# CCT8 – CCT-theta, Oryctolagus cuniculus

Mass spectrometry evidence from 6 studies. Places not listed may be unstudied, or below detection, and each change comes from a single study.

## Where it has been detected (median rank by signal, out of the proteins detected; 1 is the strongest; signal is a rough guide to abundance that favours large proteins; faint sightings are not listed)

- heart left ventricle  no. 260 of 4300 (1 study)
- seminal plasma  no. 100 of 460 (1 study)
- liver (Oryctolagus cuniculus with Rabbit haemorrhagic disease virus)  no. 260 of 1200 (1 study)
- liver  no. 300 of 800 (3 studies, 260 to 320)

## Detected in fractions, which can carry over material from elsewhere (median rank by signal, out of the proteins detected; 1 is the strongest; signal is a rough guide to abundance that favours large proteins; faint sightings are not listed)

- brain, extracellular vesicles  no. 32 of 1600 (1 study)
- sperm, membranes  no. 35 of 680 (1 study)